Title: PI 39:4

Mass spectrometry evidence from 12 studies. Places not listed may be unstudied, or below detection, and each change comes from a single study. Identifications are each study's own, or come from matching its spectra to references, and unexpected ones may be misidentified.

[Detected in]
kidney (Mus musculus) — 2 studies
sciatic nerve (Mus musculus) — 2 studies
heart (Mus musculus) — 2 studies
whole body (Haemonchus contortus) — 1 study
Huh-7 Lok cells (Homo sapiens) — 1 study
subcutaneous adipose tissue (Homo sapiens) — 1 study
prostate (Homo sapiens) — 1 study
adrenal gland (Mus musculus) — 1 study
brown adipose tissue (Mus musculus) — 1 study
liver (Mus musculus) — 1 study
skeletal muscle (Mus musculus) — 1 study
small intestine (Mus musculus) — 1 study
white adipose tissue (Mus musculus) — 1 study
blood plasma (Mus musculus) — 1 study
retina (Mus musculus) — 1 study
blood serum (Mus musculus) — 1 study
colon (Rattus norvegicus) — 1 study
intestinal neoplasm (Rattus norvegicus) — 1 study

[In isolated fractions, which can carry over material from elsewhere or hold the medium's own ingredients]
skeletal muscle, mitochondria (Mus musculus) — 1 study

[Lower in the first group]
db/db diabetic vs db/m control — blood plasma of mice — 3.2× (n=5)
high fat diet vs control diet, in CHCHD10 S55L heterozygous mice — heart of 75-day-old mice — 2× (n=8)
Fads2 knockout vs wild type — liver of 8-10 week old male C57BL/6J mice — 1.8× (n=3)